## Signal recognition particle receptor FtsY (ftsY) in Staphylococcus aureus

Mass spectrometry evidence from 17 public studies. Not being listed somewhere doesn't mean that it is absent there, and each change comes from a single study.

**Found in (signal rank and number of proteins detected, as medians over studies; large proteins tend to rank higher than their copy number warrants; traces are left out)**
  cultured cells | no. 460 of 1400 (17 studies, middle half 370 to 500)

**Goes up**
  Staphylococcus aureus USA300 Lac (JE2) cells | 6 µM L15 (5 h) vs DMSO | 1.6-fold (n=4)
  secreted proteins from Staphylococcus aureus USA300 LAC cultures grown in TSB | 16 h vs 3 h of growth | 1.9-fold (n=4)

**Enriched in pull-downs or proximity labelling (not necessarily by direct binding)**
  activity-based probe pull-downs from Staphylococcus aureus cells | ABP2 probe (5 uM) vs DMSO | 2.3-fold (n=3)
  activity-based probe pull-downs from Staphylococcus aureus cells | ABP4 probe (5 uM) vs DMSO | 2.3-fold (n=3)